== rlp24, Ribosome biogenesis protein rlp24 in Schizosaccharomyces pombe ==

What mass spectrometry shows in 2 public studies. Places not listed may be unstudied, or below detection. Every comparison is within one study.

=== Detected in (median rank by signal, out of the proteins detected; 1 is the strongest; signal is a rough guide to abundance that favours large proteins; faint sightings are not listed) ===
• cultured cells | rank 1200 of 3600 (1 study)

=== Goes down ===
• phosphate-free medium for 4 h vs before starvation — Schizosaccharomyces pombe whole-cell lysates — 1.6x
• phosphate-free medium for 8 h vs before starvation — Schizosaccharomyces pombe whole-cell lysates — 2.2x
• phosphate-free medium for 12 h vs before starvation — Schizosaccharomyces pombe whole-cell lysates — 2.3x
• phosphate-free medium for 24 h vs before starvation — Schizosaccharomyces pombe whole-cell lysates — 2.4x